# Oryza sativa Os05g0486700 Os05g0486700 protein

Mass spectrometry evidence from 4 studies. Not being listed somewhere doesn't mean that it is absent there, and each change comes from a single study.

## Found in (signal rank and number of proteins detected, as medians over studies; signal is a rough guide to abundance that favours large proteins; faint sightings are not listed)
• seed  no. 820 of 6000 (1 study)
• leaf  no. 1200 of 7000 (2 studies, 1000 to 1400)
• cultured cells  no. 780 of 1900 (1 study)
• shoot (Oryza sativa with Rhizoctonia solani)  no. 1700 of 4300 (1 study)
• shoot  no. 2000 of 4300 (1 study)

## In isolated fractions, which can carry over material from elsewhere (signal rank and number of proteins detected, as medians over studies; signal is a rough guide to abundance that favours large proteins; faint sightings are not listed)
• shoot, extracellular vesicles  no. 280 of 3900 (1 study)
• shoot, extracellular vesicles (Oryza sativa with Rhizoctonia solani)  no. 340 of 3300 (1 study)

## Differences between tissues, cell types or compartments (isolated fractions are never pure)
• seed vs leaf, in Oryza sativa: 1.6-fold higher (n=3)